Rattus norvegicus Eftud2 (116 kDa U5 small nuclear ribonucleoprotein component)

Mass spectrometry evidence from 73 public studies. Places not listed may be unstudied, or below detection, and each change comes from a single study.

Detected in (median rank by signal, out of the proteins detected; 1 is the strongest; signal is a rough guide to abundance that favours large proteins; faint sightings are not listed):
heart primordium: rank 200 of 7200 (1 study)
prostate: rank 210 of 3900 (1 study)
thymus: rank 210 of 3800 (1 study)
primitive heart tube: rank 320 of 7100 (1 study)
R28 cells: rank 310 of 4200 (1 study)
INS-1 cells: rank 450 of 5000 (1 study)
astrocytes: rank 440 of 3700 (1 study)
RCS cells: rank 420 of 3400 (1 study)
oligodendrocyte precursor cells: rank 470 of 3400 (1 study)
testis: rank 540 of 4400 (2 studies, 98 to 990)
INS-1E cells: rank 750 of 6300 (2 studies, 410 to 1100)
cardiomyocyte-neuron co-culture: rank 470 of 2500 (1 study)
neurointermediate lobe of pituitary: rank 860 of 7400 (2 studies, 750 to 970)
ovary: rank 580 of 2400 (1 study)
cortical neurons: rank 810 of 3300 (2 studies, 670 to 960)
glomerulus: rank 1200 of 6200 (1 study)
biotube graft: rank 630 of 1600 (1 study)
NR8383 cells: rank 1200 of 6000 (1 study)
cerebellum molecular layer: rank 1200 of 5100 (1 study)
right atrium: rank 1200 of 5700 (1 study)
atrial cardiomyocytes: rank 1100 of 4400 (1 study)
medial prefrontal cortex: rank 1100 of 4500 (1 study)
heart: rank 1200 of 4600 (5 studies, 420 to 2800)
left atrium: rank 1300 of 5600 (1 study)
ependymal cells: rank 610 of 1100 (1 study)
lung: rank 1600 of 7600 (2 studies, 1500 to 1700)
kidney: rank 1500 of 6200 (4 studies, 350 to 2100)
nucleus accumbens: rank 1500 of 5900 (2 studies)
cardiomyocytes: rank 1300 of 4700 (2 studies, 1000 to 1700)
frontal cortex: rank 1500 of 5800 (2 studies, 860 to 2200)
bone marrow mesenchymal stromal cells: rank 1700 of 7300 (1 study)
cultured neuronal cells: rank 1600 of 6300 (1 study)
spinal cord: rank 1700 of 6700 (2 studies, 1500 to 1900)
left ventricle: rank 1500 of 5400 (1 study)
kidney tubules: rank 1600 of 5900 (1 study)
liver: rank 1300 of 3600 (8 studies, middle half 900 to 1500)
PC12 cells: rank 1400 of 3700 (2 studies, 960 to 1800)
colon: rank 950 of 1800 (1 study)
Sertoli cells: rank 1500 of 4400 (1 study)
spermatids: rank 1500 of 4200 (1 study)
right ventricle: rank 1700 of 5300 (1 study)
cerebellar white matter: rank 1700 of 4900 (1 study)
spermatocytes: rank 1600 of 4300 (1 study)
submandibular gland: rank 1700 of 4700 (1 study)
medial amygdala: rank 1700 of 4500 (1 study)
hippocampus: rank 1700 of 4800 (7 studies, 1200 to 3000)
brain: rank 1700 of 3600 (4 studies, 310 to 2600)
trigeminal ganglion: rank 2000 of 4800 (1 study)
heart left ventricle: rank 1900 of 3400 (3 studies, 1300 to 2300)
cerebral cortex: rank 2100 of 3900 (1 study)
skeletal muscle: rank 2100 of 3400 (1 study)
neocortex: rank 2200 of 3300 (1 study)

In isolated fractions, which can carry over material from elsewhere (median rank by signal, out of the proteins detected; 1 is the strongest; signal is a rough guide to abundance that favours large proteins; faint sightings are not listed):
INS-1E cells, nucleus: rank 370 of 9300 (1 study)
forebrain, nucleus: rank 190 of 850 (1 study)
liver, microsomes: rank 650 of 5400 (1 study)
L6 myoblasts, membranes: rank 730 of 6200 (1 study)
cultured neuronal cells, culture medium: rank 750 of 2900 (1 study)
INS-1E cells, membranes: rank 1500 of 9300 (1 study)
INS-1E cells, cytoplasm: rank 1300 of 6800 (1 study)

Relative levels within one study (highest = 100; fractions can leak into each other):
testis 100, lung 57, kidney 46, skeletal muscle 31
testis 100, kidney 52, liver 52, brain 49
fractions of INS-1E cells: nucleus 100, whole 19, cytoplasm 15, membranes 11

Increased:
angiotumoroids of primary rat breast tumor cells co-cultured with adipose-derived microvascular fragments in low-attachment culture vs spheroids of primary rat breast tumor cells grown in low-attachment culture | angiotumoroid (tumor cells plus microvascular fragments) vs tumor cell spheroid | 1.7-fold (n=4)

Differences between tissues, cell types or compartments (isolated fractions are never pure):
femoral bone tissue of rats | defect callus with scaffold vs contralateral bone, diabetic rats, 21 days | 1.6-fold lower (n=4)
Rattus norvegicus INS-1E cells | cytoplasm vs total lysate | 1.6-fold lower (n=3)
Rattus norvegicus INS-1E cells | membrane fraction vs total lysate | 2-fold lower (n=3)
Rattus norvegicus INS-1E cells | nucleus vs total lysate | 4.9-fold higher (n=3)
heart tissue of rats | right atrium vs right ventricle | 1.6-fold higher (n=3)
Rattus norvegicus | testis vs kidney | 2.2-fold higher (n=4)
Rattus norvegicus | testis vs liver | 1.9-fold higher (n=3)